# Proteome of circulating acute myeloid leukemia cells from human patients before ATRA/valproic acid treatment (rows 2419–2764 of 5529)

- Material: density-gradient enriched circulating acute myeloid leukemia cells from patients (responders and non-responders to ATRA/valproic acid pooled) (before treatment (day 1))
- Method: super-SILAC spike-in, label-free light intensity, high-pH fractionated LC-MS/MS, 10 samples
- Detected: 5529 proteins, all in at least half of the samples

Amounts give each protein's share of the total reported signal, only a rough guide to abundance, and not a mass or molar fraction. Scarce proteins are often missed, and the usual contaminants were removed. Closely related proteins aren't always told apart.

rank,gene,accession,protein_name,abundance (ppm),seen_in
2419,NOP14,P78316,Nucleolar protein 14,25,10/10
2420,LRBA,P50851,Lipopolysaccharide-responsive and beige-like anchor protein,25,10/10
2421,RNMT,O43148,mRNA cap guanine-N(7) methyltransferase,25,10/10
2422,KGD4,P82909,Alpha-ketoglutarate dehydrogenase component 4,25,10/10
2423,UTP4,Q969X6,U3 small nucleolar RNA-associated protein 4 homolog,25,10/10
2424,ATG2A,Q2TAZ0,Autophagy-related protein 2 homolog A,25,10/10
2425,DDAH2,O95865,Putative hydrolase DDAH2,25,10/10
2426,ZMYM3,Q14202,Zinc finger MYM-type protein 3,25,10/10
2427,MAP2K3,P46734,Dual specificity mitogen-activated protein kinase kinase 3,25,10/10
2428,TMEM126A,Q9H061,Transmembrane protein 126A,25,10/10
2429,NUBP2,Q9Y5Y2,Cytosolic Fe-S cluster assembly factor NUBP2,25,10/10
2430,THEM6,Q8WUY1,Protein THEM6,25,10/10
2431,MICALL1,Q8N3F8,MICAL-like protein 1,25,7/10
2432,RANBP3,Q9H6Z4,Ran-binding protein 3,25,10/10
2433,SIPA1,Q96FS4,Signal-induced proliferation-associated protein 1,25,10/10
2434,CST7,O76096,Cystatin-F,25,10/10
2435,RRM1,P23921,Ribonucleoside-diphosphate reductase large subunit,24,10/10
2436,RELA,Q04206,Transcription factor p65,24,10/10
2437,EXOSC5,Q9NQT4,Exosome complex component RRP46,24,10/10
2438,AP2S1,P53680,AP-2 complex subunit sigma,24,10/10
2439,LSS,P48449,Lanosterol synthase,24,10/10
2440,UTRN,P46939,Utrophin,24,10/10
2441,ITPA,Q9BY32,Inosine triphosphate pyrophosphatase,24,10/10
2442,PCID2,Q5JVF3,PCI domain-containing protein 2,24,10/10
2443,NIT1,Q86X76,Deaminated glutathione amidase,24,10/10
2444,HIP1,O00291,Huntingtin-interacting protein 1,24,10/10
2445,RPL37,P61927,Large ribosomal subunit protein eL37,24,10/10
2446,VPS18,Q9P253,Vacuolar protein sorting-associated protein 18 homolog,24,10/10
2447,CUX1,P39880,Homeobox protein cut-like 1,24,10/10
2448,CARHSP1,Q9Y2V2,Calcium-regulated heat-stable protein 1,24,10/10
2449,NELFCD,Q8IXH7,Negative elongation factor C/D,24,10/10
2450,UBE4A,Q14139,Ubiquitin conjugation factor E4 A,24,10/10
2451,WDR11,Q9BZH6,WD repeat-containing protein 11,24,10/10
2452,ATP6V0A2,Q9Y487,V-type proton ATPase 116 kDa subunit a 2,24,10/10
2453,CCNK,O75909,Cyclin-K,24,10/10
2454,LSM6,P62312,U6 snRNA-associated Sm-like protein LSm6,24,10/10
2455,NCAPG2,Q86XI2,Condensin-2 complex subunit G2,24,10/10
2456,GSTM1,P09488,Glutathione S-transferase Mu 1,24,10/10
2457,CGGBP1,Q9UFW8,CGG triplet repeat-binding protein 1,24,10/10
2458,MPHOSPH8,Q99549,M-phase phosphoprotein 8,24,10/10
2459,NUP43,Q8NFH3,Nucleoporin Nup43,24,10/10
2460,YBX3,P16989,Y-box-binding protein 3,24,10/10
2461,RASAL3,Q86YV0,RAS protein activator like-3,24,10/10
2462,PLAA,Q9Y263,Phospholipase A-2-activating protein,24,10/10
2463,LYPLAL1,Q5VWZ2,Lysophospholipase-like protein 1,24,10/10
2464,MRPL23,Q16540,Large ribosomal subunit protein uL23m,24,10/10
2465,MORF4L1,Q9UBU8,Mortality factor 4-like protein 1,24,10/10
2466,SRPK1,Q96SB4,SRSF protein kinase 1,24,10/10
2467,DHRS1,Q96LJ7,Dehydrogenase/reductase SDR family member 1,24,10/10
2468,NDUFAF2,Q8N183,NADH dehydrogenase [ubiquinone] 1 alpha subcomplex assembly factor 2,24,10/10
2469,ATP6V1D,Q9Y5K8,V-type proton ATPase subunit D,24,10/10
2470,UTP20,O75691,Small subunit processome component 20 homolog,24,10/10
2471,PTRH2,Q9Y3E5,"Peptidyl-tRNA hydrolase 2, mitochondrial",24,10/10
2472,ZHX3,Q9H4I2,Zinc fingers and homeoboxes protein 3,24,8/10
2473,MRPL49,Q13405,Large ribosomal subunit protein mL49,24,10/10
2474,NPM3,O75607,Nucleoplasmin-3,24,10/10
2475,CLNS1A,P54105,Methylosome subunit pICln,24,10/10
2476,NIP7,Q9Y221,60S ribosome subunit biogenesis protein NIP7 homolog,24,10/10
2477,TFCP2,Q12800,Alpha-globin transcription factor CP2,24,10/10
2478,PIK3AP1,Q6ZUJ8,Phosphoinositide 3-kinase adapter protein 1,24,10/10
2479,AK4,P27144,"Adenylate kinase 4, mitochondrial",23,9/10
2480,PGLYRP1,O75594,Peptidoglycan recognition protein 1,23,7/10
2481,ABHD16A,O95870,Phosphatidylserine lipase ABHD16A,23,10/10
2482,PIK3R1,P27986,Phosphatidylinositol 3-kinase regulatory subunit alpha,23,10/10
2483,SLC16A3,O15427,Monocarboxylate transporter 4,23,10/10
2484,RCL1,Q9Y2P8,RNA 3'-terminal phosphate cyclase-like protein,23,10/10
2485,STX8,Q9UNK0,Syntaxin-8,23,10/10
2486,C11orf54,Q9H0W9,Ester hydrolase C11orf54,23,10/10
2487,CENPV,Q7Z7K6,Centromere protein V,23,10/10
2488,MRPS7,Q9Y2R9,Small ribosomal subunit protein uS7m,23,10/10
2489,PRPF38B,Q5VTL8,Pre-mRNA-splicing factor 38B,23,10/10
2490,PIGT,Q969N2,GPI-anchor transamidase component PIGT,23,10/10
2491,FHL1,Q13642,Four and a half LIM domains protein 1,23,8/10
2492,PREX1,Q8TCU6,"Phosphatidylinositol 3,4,5-trisphosphate-dependent Rac exchanger 1 protein",23,10/10
2493,PPCS,Q9HAB8,Phosphopantothenate--cysteine ligase,23,10/10
2494,IMP3,Q9NV31,U3 small nucleolar ribonucleoprotein protein IMP3,23,10/10
2495,SDR39U1,Q9NRG7,Epimerase family protein SDR39U1,23,10/10
2496,FBP1,P09467,"Fructose-1,6-bisphosphatase 1",23,10/10
2497,RRAGC/RRAGD,Q9HB90,Ras-related GTP-binding protein C,23,10/10
2498,GAK,O14976,Cyclin-G-associated kinase,23,10/10
2499,MOB1A/MOB1B,Q9H8S9,MOB kinase activator 1A,23,10/10
2500,SPG21,Q9NZD8,Maspardin,23,9/10
2501,INTS13,Q9NVM9,Integrator complex subunit 13,23,10/10
2502,SLC1A5,Q15758,Neutral amino acid transporter B(0),23,10/10
2503,IPO4,Q8TEX9,Importin-4,23,10/10
2504,GRSF1,Q12849,G-rich sequence factor 1,23,10/10
2505,SLC4A1AP,Q9BWU0,Kanadaptin,23,10/10
2506,RBM42,Q9BTD8,RNA-binding protein 42,23,10/10
2507,POLE3,Q9NRF9,DNA polymerase epsilon subunit 3,23,10/10
2508,MPHOSPH10,O00566,U3 small nucleolar ribonucleoprotein protein MPP10,23,10/10
2509,RAB3GAP2,Q9H2M9,Rab3 GTPase-activating protein non-catalytic subunit,23,10/10
2510,TRMT6,Q9UJA5,tRNA (adenine(58)-N(1))-methyltransferase non-catalytic subunit TRM6,23,10/10
2511,NAXE,Q8NCW5,NAD(P)H-hydrate epimerase,23,10/10
2512,ALG5,Q9Y673,Dolichyl-phosphate beta-glucosyltransferase,23,10/10
2513,MFF,Q9GZY8,Mitochondrial fission factor,23,10/10
2514,UNC45A,Q9H3U1,Protein unc-45 homolog A,23,10/10
2515,TMA16,Q96EY4,Translation machinery-associated protein 16,23,10/10
2516,QRICH1,Q2TAL8,Transcriptional regulator QRICH1,23,10/10
2517,CEACAM8,P31997,Cell adhesion molecule CEACAM8,23,8/10
2518,DHCR7,Q9UBM7,7-dehydrocholesterol reductase,23,10/10
2519,BPNT1,O95861,"3'(2'),5'-bisphosphate nucleotidase 1",23,10/10
2520,PPP5C,P53041,Serine/threonine-protein phosphatase 5,23,10/10
2521,BPGM,P07738,Bisphosphoglycerate mutase,23,7/10
2522,C19orf47,Q8N9M1,Uncharacterized protein C19orf47,23,10/10
2523,TRNT1,Q96Q11,"CCA tRNA nucleotidyltransferase 1, mitochondrial",22,10/10
2524,ARHGAP17,Q68EM7,Rho GTPase-activating protein 17,22,10/10
2525,SIGLEC5,O15389,Sialic acid-binding Ig-like lectin 5,22,8/10
2526,SUZ12,Q15022,Polycomb protein SUZ12,22,10/10
2527,DCTPP1,Q9H773,dCTP pyrophosphatase 1,22,10/10
2528,NUDCD1,Q96RS6,NudC domain-containing protein 1,22,10/10
2529,TMEM165,Q9HC07,Putative divalent cation/proton antiporter TMEM165,22,10/10
2530,MRPS23,Q9Y3D9,Small ribosomal subunit protein mS23,22,10/10
2531,AP1G2,O75843,AP-1 complex subunit gamma-like 2,22,10/10
2532,MCAT,Q8IVS2,"Malonyl-CoA-acyl carrier protein transacylase, mitochondrial",22,10/10
2533,MT-ND5,P03915,NADH-ubiquinone oxidoreductase chain 5,22,10/10
2534,CETN2,P41208,Centrin-2,22,10/10
2535,EMD,P50402,Emerin,22,10/10
2536,SKIC3,Q6PGP7,Superkiller complex protein 3,22,10/10
2537,MRPL47,Q9HD33,Large ribosomal subunit protein uL29m,22,10/10
2538,CLCN7,P51798,H(+)/Cl(-) exchange transporter 7,22,10/10
2539,EXOSC9,Q06265,Exosome complex component RRP45,22,10/10
2540,TOR1A,O14656,Torsin-1A,22,10/10
2541,LRCH4,O75427,Leucine-rich repeat and calponin homology domain-containing protein 4,22,10/10
2542,PURB,Q96QR8,Transcriptional regulator protein Pur-beta,22,10/10
2543,MACROD1,Q9BQ69,ADP-ribose glycohydrolase MACROD1,22,10/10
2544,ANKFY1,Q9P2R3,Rabankyrin-5,22,10/10
2545,DENND5A,Q6IQ26,DENN domain-containing protein 5A,22,10/10
2546,TP53RK,Q96S44,EKC/KEOPS complex subunit TP53RK,22,10/10
2547,RUSF1,Q96GQ5,RUS family member 1,22,10/10
2548,CDK12,Q9NYV4,Cyclin-dependent kinase 12,22,10/10
2549,SELENOH,Q8IZQ5,Selenoprotein H,22,10/10
2550,ABHD17B,Q5VST6,Alpha/beta hydrolase domain-containing protein 17B,22,10/10
2551,ARHGAP9,Q9BRR9,Rho GTPase-activating protein 9,22,10/10
2552,DPYD,Q12882,Dihydropyrimidine dehydrogenase [NADP(+)],22,10/10
2553,CARS2,Q9HA77,"Probable cysteine--tRNA ligase, mitochondrial",22,10/10
2554,DNAJB1,P25685,DnaJ homolog subfamily B member 1,22,10/10
2555,UFC1,Q9Y3C8,Ubiquitin-fold modifier-conjugating enzyme 1,22,10/10
2556,CTDP1,Q9Y5B0,RNA polymerase II subunit A C-terminal domain phosphatase,22,10/10
2557,MPEG1,Q2M385,Macrophage-expressed gene 1 protein,22,8/10
2558,CHD7,Q9P2D1,Chromodomain-helicase-DNA-binding protein 7,22,9/10
2559,ARFGEF1,Q9Y6D6,Brefeldin A-inhibited guanine nucleotide-exchange protein 1,22,10/10
2560,EIF2B4,Q9UI10,Translation initiation factor eIF2B subunit delta,22,10/10
2561,MRPL45,Q9BRJ2,Large ribosomal subunit protein mL45,22,10/10
2562,PPP1R10,Q96QC0,Serine/threonine-protein phosphatase 1 regulatory subunit 10,22,10/10
2563,COPS8,Q99627,COP9 signalosome complex subunit 8,22,10/10
2564,DAP3,P51398,Small ribosomal subunit protein mS29,22,10/10
2565,ARL2,P36404,ADP-ribosylation factor-like protein 2,22,10/10
2566,FAF1,Q9UNN5,FAS-associated factor 1,21,10/10
2567,PCNP,Q8WW12,PEST proteolytic signal-containing nuclear protein,21,10/10
2568,FNTA,P49354,Protein farnesyltransferase/geranylgeranyltransferase type-1 subunit alpha,21,10/10
2569,PSMD9,O00233,26S proteasome non-ATPase regulatory subunit 9,21,10/10
2570,C8orf82,Q6P1X6,UPF0598 protein C8orf82,21,10/10
2571,ATG7,O95352,Ubiquitin-like modifier-activating enzyme ATG7,21,10/10
2572,GTPBP1,O00178,GTP-binding protein 1,21,10/10
2573,SNAP29,O95721,Synaptosomal-associated protein 29,21,10/10
2574,CD9,P21926,CD9 antigen,21,9/10
2575,UBXN4,Q92575,UBX domain-containing protein 4,21,10/10
2576,SASH3,O75995,SAM and SH3 domain-containing protein 3,21,10/10
2577,RB1,P06400,Retinoblastoma-associated protein,21,10/10
2578,THEMIS2,Q5TEJ8,Protein THEMIS2,21,9/10
2579,UBE2G2,P60604,Ubiquitin-conjugating enzyme E2 G2,21,10/10
2580,HNRNPLL,Q8WVV9,Heterogeneous nuclear ribonucleoprotein L-like,21,10/10
2581,RAB5A,P20339,Ras-related protein Rab-5A,21,10/10
2582,TSPAN14,Q8NG11,Tetraspanin-14,21,10/10
2583,ALG1,Q9BT22,Chitobiosyldiphosphodolichol beta-mannosyltransferase,21,10/10
2584,DRAP1,Q14919,Dr1-associated corepressor,21,10/10
2585,PFDN1,O60925,Prefoldin subunit 1,21,10/10
2586,PEX5,P50542,Peroxisomal targeting signal 1 receptor,21,8/10
2587,PDE12,Q6L8Q7,"2',5'-phosphodiesterase 12",21,10/10
2588,UBR5,O95071,E3 ubiquitin-protein ligase UBR5,21,10/10
2589,ZC3H14,Q6PJT7,Zinc finger CCCH domain-containing protein 14,21,10/10
2590,NSD3,Q9BZ95,Histone-lysine N-methyltransferase NSD3,21,9/10
2591,ATXN2L,Q8WWM7,Ataxin-2-like protein,21,10/10
2592,EHMT2,Q96KQ7,Histone-lysine N-methyltransferase EHMT2,21,10/10
2593,RPL7L1,Q6DKI1,Ribosomal protein uL30-like,21,10/10
2594,C9orf78,Q9NZ63,Splicing factor C9orf78,21,10/10
2595,LSM14A,Q8ND56,Protein LSM14 homolog A,21,10/10
2596,LILRB2,Q8N423,Leukocyte immunoglobulin-like receptor subfamily B member 2,21,5/10
2597,AKAP8L,Q9ULX6,A-kinase anchor protein 8-like,21,10/10
2598,PIP4K2A,P48426,Phosphatidylinositol 5-phosphate 4-kinase type-2 alpha,21,10/10
2599,KCTD12,Q96CX2,BTB/POZ domain-containing protein KCTD12,21,10/10
2600,TFIP11,Q9UBB9,Tuftelin-interacting protein 11,21,10/10
2601,PEX14,O75381,Peroxisomal membrane protein PEX14,21,10/10
2602,ASCC3,Q8N3C0,Activating signal cointegrator 1 complex subunit 3,21,10/10
2603,MICU2,Q8IYU8,"Calcium uptake protein 2, mitochondrial",21,10/10
2604,LARS2,Q15031,"Leucine--tRNA ligase, mitochondrial",21,10/10
2605,APOB,P04114,Apolipoprotein B-100,21,9/10
2606,RPF2,Q9H7B2,Ribosome production factor 2 homolog,21,10/10
2607,DERA,Q9Y315,Deoxyribose-phosphate aldolase,21,10/10
2608,CUL1,Q13616,Cullin-1,21,10/10
2609,RFTN1,Q14699,Raftlin,21,10/10
2610,DCTN4,Q9UJW0,Dynactin subunit 4,21,10/10
2611,GRIPAP1,Q4V328,GRIP1-associated protein 1,21,10/10
2612,TMED4,Q7Z7H5,Transmembrane emp24 domain-containing protein 4,21,10/10
2613,ACOT7,O00154,Cytosolic acyl coenzyme A thioester hydrolase,20,10/10
2614,NCOR1,O75376,Nuclear receptor corepressor 1,20,10/10
2615,MEMO1,Q9Y316,Protein MEMO1,20,10/10
2616,NCEH1,Q6PIU2,Neutral cholesterol ester hydrolase 1,20,10/10
2617,THBS4,P35443,Thrombospondin-4,20,10/10
2618,TMED3,Q9Y3Q3,Transmembrane emp24 domain-containing protein 3,20,10/10
2619,HEBP2,Q9Y5Z4,Heme-binding protein 2,20,9/10
2620,PIK3CB,P42338,"Phosphatidylinositol 4,5-bisphosphate 3-kinase catalytic subunit beta isoform",20,10/10
2621,DDX55,Q8NHQ9,ATP-dependent RNA helicase DDX55,20,10/10
2622,UQCC2,Q9BRT2,Ubiquinol-cytochrome c reductase complex assembly factor 2,20,10/10
2623,UBXN1,Q04323,UBX domain-containing protein 1,20,10/10
2624,NOP16,Q9Y3C1,Nucleolar protein 16,20,10/10
2625,CARM1,Q86X55,Histone-arginine methyltransferase CARM1,20,10/10
2626,UTP6,Q9NYH9,U3 small nucleolar RNA-associated protein 6 homolog,20,10/10
2627,STAG1,Q8WVM7,Cohesin subunit SA-1,20,10/10
2628,CEACAM1,P13688,Cell adhesion molecule CEACAM1,20,6/10
2629,GPATCH11,Q8N954,G patch domain-containing protein 11,20,10/10
2630,NELFA,Q9H3P2,Negative elongation factor A,20,10/10
2631,GON7,Q9BXV9,EKC/KEOPS complex subunit GON7,20,9/10
2632,RREB1,Q92766,Ras-responsive element-binding protein 1,20,10/10
2633,GALNS,P34059,N-acetylgalactosamine-6-sulfatase,20,9/10
2634,OXSR1,O95747,Serine/threonine-protein kinase OSR1,20,10/10
2635,RABGAP1L,Q5R372,Rab GTPase-activating protein 1-like,20,10/10
2636,NSUN5,Q96P11,28S rRNA (cytosine-C(5))-methyltransferase,20,10/10
2637,TMA7,Q9Y2S6,Translation machinery-associated protein 7,20,10/10
2638,GTF2B,Q00403,Transcription initiation factor IIB,20,10/10
2639,MGST2,Q99735,Microsomal glutathione S-transferase 2,20,9/10
2640,DNPH1,O43598,5-hydroxymethyl-dUMP N-hydrolase,20,10/10
2641,IPO9,Q96P70,Importin-9,20,10/10
2642,PPP6R3,Q5H9R7,Serine/threonine-protein phosphatase 6 regulatory subunit 3,20,10/10
2643,MTFR1L,Q9H019,Mitochondrial fission regulator 1-like,20,10/10
2644,TTC1,Q99614,Tetratricopeptide repeat protein 1,20,10/10
2645,LLPH,Q9BRT6,Protein LLP homolog,20,10/10
2646,HLA-DPA1,P20036,"HLA class II histocompatibility antigen, DP alpha 1 chain",20,10/10
2647,ABHD11,Q8NFV4,sn-1-specific diacylglycerol lipase ABHD11,20,10/10
2648,URB1,O60287,Nucleolar pre-ribosomal-associated protein 1,20,10/10
2649,LRRFIP2,Q9Y608,Leucine-rich repeat flightless-interacting protein 2,20,10/10
2650,STX4,Q12846,Syntaxin-4,20,10/10
2651,NUDT4,Q9NZJ9,Diphosphoinositol polyphosphate phosphohydrolase 2,20,10/10
2652,MRPS5,P82675,Small ribosomal subunit protein uS5m,20,10/10
2653,PAPOLA,P51003,Poly(A) polymerase alpha,20,10/10
2654,TMLHE,Q9NVH6,"Trimethyllysine dioxygenase, mitochondrial",19,9/10
2655,SLC2A5,P22732,"Solute carrier family 2, facilitated glucose transporter member 5",19,10/10
2656,DDX51,Q8N8A6,ATP-dependent RNA helicase DDX51,19,10/10
2657,CRABP1,P29762,Cellular retinoic acid-binding protein 1,19,8/10
2658,PIN1,Q13526,Peptidyl-prolyl cis-trans isomerase NIMA-interacting 1,19,10/10
2659,ECI2,O75521,Enoyl-CoA delta isomerase 2,19,10/10
2660,NME3,Q13232,Nucleoside diphosphate kinase 3,19,10/10
2661,TRAK1,Q9UPV9,Trafficking kinesin-binding protein 1,19,8/10
2662,LEO1,Q8WVC0,RNA polymerase-associated protein LEO1,19,10/10
2663,NRAS,P01111,GTPase NRas,19,10/10
2664,UHRF2,Q96PU4,E3 ubiquitin-protein ligase UHRF2,19,10/10
2665,HMGCS1,Q01581,"Hydroxymethylglutaryl-CoA synthase, cytoplasmic",19,10/10
2666,CLEC11A,Q9Y240,C-type lectin domain family 11 member A,19,10/10
2667,FES,P07332,Tyrosine-protein kinase Fes/Fps,19,10/10
2668,PPME1,Q9Y570,Protein phosphatase methylesterase 1,19,10/10
2669,MT-ND1,P03886,NADH-ubiquinone oxidoreductase chain 1,19,10/10
2670,MYO9B,Q13459,Unconventional myosin-IXb,19,10/10
2671,NCAPD2,Q15021,Condensin complex subunit 1,19,10/10
2672,ARMC8,Q8IUR7,Armadillo repeat-containing protein 8,19,10/10
2673,NDC1,Q9BTX1,Nucleoporin NDC1,19,10/10
2674,CARD19,Q96LW7,Caspase recruitment domain-containing protein 19,19,10/10
2675,CARS1,P49589,"Cysteine--tRNA ligase, cytoplasmic",19,10/10
2676,UBL5,Q9BZL1,Ubiquitin-like protein 5,19,10/10
2677,RPE,Q96AT9,Ribulose-phosphate 3-epimerase,19,10/10
2678,VPS26C,O14972,Vacuolar protein sorting-associated protein 26C,19,10/10
2679,CR1,P17927,Complement receptor type 1,19,5/10
2680,EEF2K,O00418,Eukaryotic elongation factor 2 kinase,19,9/10
2681,RAP2C/RAP2A,Q9Y3L5,Ras-related protein Rap-2c,19,10/10
2682,CDC42SE2,Q9NRR3,CDC42 small effector protein 2,19,10/10
2683,DNAJC5,Q9H3Z4,DnaJ homolog subfamily C member 5,19,10/10
2684,CYFIP1,Q7L576,Cytoplasmic FMR1-interacting protein 1,19,10/10
2685,EML3,Q32P44,Echinoderm microtubule-associated protein-like 3,19,10/10
2686,POGLUT1,Q8NBL1,Protein O-glucosyltransferase 1,19,10/10
2687,AIF1,P55008,Allograft inflammatory factor 1,19,10/10
2688,DIMT1,Q9UNQ2,Dimethyladenosine transferase,19,10/10
2689,DACH1,Q9UI36,Dachshund homolog 1,19,10/10
2690,OS9,Q13438,Protein OS-9,19,10/10
2691,CEP89,Q96ST8,Centrosomal protein of 89 kDa,19,9/10
2692,PAIP1,Q9H074,Polyadenylate-binding protein-interacting protein 1,19,10/10
2693,SLC27A2,O14975,Long-chain fatty acid transport protein 2,19,10/10
2694,ATAD1,Q8NBU5,Outer mitochondrial transmembrane helix translocase,19,10/10
2695,OSGEP,Q9NPF4,tRNA N6-adenosine threonylcarbamoyltransferase,19,10/10
2696,NMI,Q13287,N-myc-interactor,19,10/10
2697,DPM3,Q9P2X0,Dolichol-phosphate mannosyltransferase subunit 3,19,10/10
2698,GIMAP4,Q9NUV9,GTPase IMAP family member 4,19,6/10
2699,NCBP3,Q53F19,Nuclear cap-binding protein subunit 3,19,10/10
2700,IDI1,Q13907,Isopentenyl-diphosphate Delta-isomerase 1,19,10/10
2701,EVI5,O60447,Ecotropic viral integration site 5 protein homolog,19,10/10
2702,NVL,O15381,Nuclear valosin-containing protein-like,19,10/10
2703,RRAGA,Q7L523,Ras-related GTP-binding protein A,19,10/10
2704,XRCC1,P18887,DNA repair protein XRCC1,19,10/10
2705,SUMO1,P63165,Small ubiquitin-related modifier 1,19,10/10
2706,GBF1,Q92538,Golgi-specific brefeldin A-resistance guanine nucleotide exchange factor 1,19,10/10
2707,DYNLT1,P63172,Dynein light chain Tctex-type 1,19,10/10
2708,PFDN5,Q99471,Prefoldin subunit 5,19,10/10
2709,MGAT1,P26572,"Alpha-1,3-mannosyl-glycoprotein 2-beta-N-acetylglucosaminyltransferase",18,10/10
2710,MTIF2,P46199,"Translation initiation factor IF-2, mitochondrial",18,10/10
2711,MAP2K2,P36507,Dual specificity mitogen-activated protein kinase kinase 2,18,10/10
2712,CD180,Q99467,CD180 antigen,18,7/10
2713,MED23,Q9ULK4,Mediator of RNA polymerase II transcription subunit 23,18,10/10
2714,HTATIP2,Q9BUP3,Protein HTATIP2,18,10/10
2715,TOMM6,Q96B49,Mitochondrial import receptor subunit TOM6 homolog,18,10/10
2716,ARMC1,Q9NVT9,Armadillo repeat-containing protein 1,18,10/10
2717,SMC6,Q96SB8,Structural maintenance of chromosomes protein 6,18,10/10
2718,LAIR1,Q6GTX8,Leukocyte-associated immunoglobulin-like receptor 1,18,10/10
2719,ASS1,P00966,Argininosuccinate synthase,18,10/10
2720,MEPCE,Q7L2J0,7SK snRNA methylphosphate capping enzyme,18,10/10
2721,PLXNB2,O15031,Plexin-B2,18,10/10
2722,DDX56,Q9NY93,Probable ATP-dependent RNA helicase DDX56,18,10/10
2723,OGA,O60502,Protein O-GlcNAcase,18,10/10
2724,IER3IP1,Q9Y5U9,Immediate early response 3-interacting protein 1,18,10/10
2725,KPNA2,P52292,Importin subunit alpha-1,18,10/10
2726,RAB27B,O00194,Ras-related protein Rab-27B,18,10/10
2727,NOP53,Q9NZM5,Ribosome biogenesis protein NOP53,18,10/10
2728,PDHX,O00330,"Pyruvate dehydrogenase protein X component, mitochondrial",18,10/10
2729,DCUN1D1,Q96GG9,DCN1-like protein 1,18,10/10
2730,ATP6AP1,Q15904,V-type proton ATPase subunit S1,18,10/10
2731,ARMT1,Q9H993,Damage-control phosphatase ARMT1,18,10/10
2732,COPS5,Q92905,COP9 signalosome complex subunit 5,18,10/10
2733,TPRKB,Q9Y3C4,EKC/KEOPS complex subunit TPRKB,18,10/10
2734,SLC30A7,Q8NEW0,Zinc transporter 7,18,10/10
2735,FCGRT,P55899,IgG receptor FcRn large subunit p51,18,9/10
2736,DAXX,Q9UER7,Death domain-associated protein 6,18,10/10
2737,IBA57,Q5T440,"Iron-sulfur cluster assembly factor IBA57, mitochondrial",18,10/10
2738,STRIP1,Q5VSL9,Striatin-interacting protein 1,18,10/10
2739,USP24,Q9UPU5,Ubiquitin carboxyl-terminal hydrolase 24,18,10/10
2740,CD59,P13987,CD59 glycoprotein,18,10/10
2741,POLR1B,Q9H9Y6,DNA-directed RNA polymerase I subunit RPA2,18,10/10
2742,MTHFD2,P13995,"Bifunctional methylenetetrahydrofolate dehydrogenase/cyclohydrolase, mitochondrial",18,10/10
2743,ISY1,Q9ULR0,Pre-mRNA-splicing factor ISY1 homolog,18,10/10
2744,DEFA3,P59666,Neutrophil defensin 3,18,7/10
2745,MRPS30,Q9NP92,Large ribosomal subunit protein mL65,18,10/10
2746,MRPL54,Q6P161,Large ribosomal subunit protein mL54,18,9/10
2747,RAB8B,Q92930,Ras-related protein Rab-8B,18,10/10
2748,CHP1,Q99653,Calcineurin B homologous protein 1,18,10/10
2749,CDIPT,O14735,CDP-diacylglycerol--inositol 3-phosphatidyltransferase,18,10/10
2750,PAXBP1,Q9Y5B6,PAX3- and PAX7-binding protein 1,18,10/10
2751,MMP9,P14780,Matrix metalloproteinase-9,18,5/10
2752,MPI,P34949,Mannose-6-phosphate isomerase,18,10/10
2753,CWC22,Q9HCG8,Pre-mRNA-splicing factor CWC22 homolog,18,10/10
2754,ERG,P11308,Transcriptional regulator ERG,18,7/10
2755,CHRAC1,Q9NRG0,Chromatin accessibility complex protein 1,18,10/10
2756,TBK1,Q9UHD2,Serine/threonine-protein kinase TBK1,18,10/10
2757,TIMM8B,Q9Y5J9,Mitochondrial import inner membrane translocase subunit Tim8 B,18,10/10
2758,RALA,P11233,Ras-related protein Ral-A,18,10/10
2759,OXSM,Q9NWU1,"3-oxoacyl-[acyl-carrier-protein] synthase, mitochondrial",18,10/10
2760,SURF6,O75683,Surfeit locus protein 6,18,9/10
2761,COQ6,Q9Y2Z9,"Ubiquinone biosynthesis monooxygenase COQ6, mitochondrial",18,10/10
2762,DAGLB,Q8NCG7,Diacylglycerol lipase-beta,18,10/10
2763,BAK1,Q16611,Bcl-2 homologous antagonist/killer,18,10/10
2764,LMF2,Q9BU23,Lipase maturation factor 2,18,10/10